Putative lipoprotein (PA14_61290), Pseudomonas aeruginosa

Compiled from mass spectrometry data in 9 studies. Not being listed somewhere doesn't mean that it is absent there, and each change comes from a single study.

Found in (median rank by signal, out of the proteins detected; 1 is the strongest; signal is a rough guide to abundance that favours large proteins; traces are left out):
- cultured cells — #620 of 2500 (8 studies, middle half 560 to 710)

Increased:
- 3 h vs 1 h of growth [Pseudomonas aeruginosa PA14 liquid cultures]: 1.8-fold (n=4)
- 6 h vs 1 h of growth [Pseudomonas aeruginosa PA14 liquid cultures]: 1.9-fold (n=4)

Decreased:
- 10 µM calprotectin vs untreated [Pseudomonas aeruginosa PA14 cells grown in metal-replete chemically defined medium]: 2.6-fold (n=5)